**Rattus norvegicus Il33, Interleukin-33**

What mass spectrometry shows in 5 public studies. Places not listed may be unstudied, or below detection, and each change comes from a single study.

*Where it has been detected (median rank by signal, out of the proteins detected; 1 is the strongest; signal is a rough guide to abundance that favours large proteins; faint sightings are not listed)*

lung: rank 2200 of 5100 (3 studies, 1300 to 2800)
spinal cord: rank 4100 of 7100 (1 study)

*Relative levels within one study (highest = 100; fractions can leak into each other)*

microvascular fragment spheroids 100, tumor cell spheroids 10

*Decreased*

angiotumoroids of primary rat breast tumor cells co-cultured with adipose-derived microvascular fragments in low-attachment culture vs spheroids of primary rat breast tumor cells grown in low-attachment culture; angiotumoroid (tumor cells plus microvascular fragments) vs tumor cell spheroid: quantified only in Tumor spheroid (n=4)
angiotumoroids of primary rat breast tumor cells co-cultured with adipose-derived microvascular fragments in low-attachment culture vs spheroids of rat adipose-derived microvascular fragments grown in low-attachment culture; angiotumoroid (tumor cells plus microvascular fragments) vs microvascular fragment spheroid: quantified only in MVF spheroid (n=4)

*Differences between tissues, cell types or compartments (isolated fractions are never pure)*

Rattus norvegicus; kidney vs lung: 4× lower (n=8, technical repeats)